BP0104 UPF0250 protein BP0104 in Bordetella pertussis

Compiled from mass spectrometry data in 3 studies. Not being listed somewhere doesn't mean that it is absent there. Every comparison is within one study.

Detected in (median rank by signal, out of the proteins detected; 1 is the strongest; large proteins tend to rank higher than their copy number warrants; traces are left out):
* cultured cells: rank 880 of 1900 (2 studies, 750 to 1000)

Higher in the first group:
* iron-depleted vs iron-replete medium, wild type, in Bordetella pertussis Tohama I cultured in Steiner-Scholte medium: quantified only in WT iron-depleted (n=4)

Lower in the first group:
* hfq deletion vs wild type, both in iron-depleted medium, in Bordetella pertussis Tohama I cultured in Steiner-Scholte medium: quantified only in WT iron-depleted (n=4)